Formin-like protein 2 (FMNL2) in Bos taurus

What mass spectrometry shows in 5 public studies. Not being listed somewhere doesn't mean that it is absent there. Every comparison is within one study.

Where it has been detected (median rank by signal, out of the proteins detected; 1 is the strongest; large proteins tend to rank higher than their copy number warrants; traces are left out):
  4-6 cell embryo | no. 200 of 1600 (1 study)
  8-12 cell embryo | no. 200 of 1600 (1 study)
  embryo | no. 350 of 1700 (1 study)
  blastocyst | no. 510 of 2000 (1 study)
  arcuate nucleus | no. 1100 of 4300 (1 study)

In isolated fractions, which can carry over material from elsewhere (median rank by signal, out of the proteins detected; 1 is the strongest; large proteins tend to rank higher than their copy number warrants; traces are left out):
  rod outer segments, membranes | no. 410 of 2900 (1 study)

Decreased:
  pools of 4 in vivo-developed embryos from Holstein donor cows; blastocyst vs 8-12 cell stage: 6-fold (n=4)

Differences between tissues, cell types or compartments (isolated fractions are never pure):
  insoluble fraction of lens cortex fiber cells from bovine lenses; outer cortex region 1 vs outer cortex region 2: 3-fold higher (n=4)